Sus scrofa CARM1 (Histone-arginine methyltransferase CARM1) [A0A286ZLV5]

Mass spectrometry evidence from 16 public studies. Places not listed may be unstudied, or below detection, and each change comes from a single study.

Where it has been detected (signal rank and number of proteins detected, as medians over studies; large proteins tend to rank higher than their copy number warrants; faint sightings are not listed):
peripheral blood mononuclear cells [rank 1400 of 2800 (1 study)]
pancreatic ductal organoids [rank 2600 of 8300 (1 study)]
IPEC-J2 cells [rank 1300 of 2000 (1 study)]
endometrium [rank 2100 of 5100 (1 study)]
pancreas [rank 2400 of 6500 (2 studies, 2300 to 2500)]
left ventricle [rank 2100 of 5000 (1 study)]
artery [rank 1400 of 2100 (1 study)]
left atrium [rank 2300 of 5200 (1 study)]
breast [rank 1500 of 2200 (1 study)]
anterior pituitary cells [rank 2600 of 6400 (1 study)]
lung [rank 2500 of 6100 (1 study)]
right ventricle [rank 2500 of 5000 (1 study)]
right atrium [rank 2600 of 5200 (1 study)]
pituitary gland [rank 2900 of 6400 (1 study)]
skeletal muscle [rank 2100 of 3000 (1 study)]
cerebral cortex [rank 2700 of 4600 (1 study)]
granulosa cells [rank 2800 of 4300 (1 study)]
caudate nucleus [rank 3100 of 5100 (1 study)]
longissimus dorsi muscle [rank 3500 of 5100 (1 study)]
liver [rank 3800 of 5600 (1 study)]